## Homo sapiens SUSD1 Sushi domain-containing protein 1

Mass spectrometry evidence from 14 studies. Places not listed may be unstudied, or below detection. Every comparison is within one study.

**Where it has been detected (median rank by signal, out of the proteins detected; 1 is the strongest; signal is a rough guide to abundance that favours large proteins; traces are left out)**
- blood platelets [no. 810 of 2600 (4 studies, 780 to 970)]
- platelets [no. 980 of 3300 (6 studies, 520 to 1800)]
- peripheral blood mononuclear cells [no. 2900 of 6500 (2 studies, 2600 to 3200)]

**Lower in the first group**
- human HEK293 wild-type cells; hypoxia (1% O2, 1 week) vs normoxia (21% O2): quantified only in Normoxia (n=3)

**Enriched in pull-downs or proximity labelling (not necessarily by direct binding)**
- anti-HA pull-downs from human A549 cells constitutively expressing HA-tagged proteins; HA-calnexin pull-down vs HA tag alone, mock-infected: quantified only in CNX mock (n=4)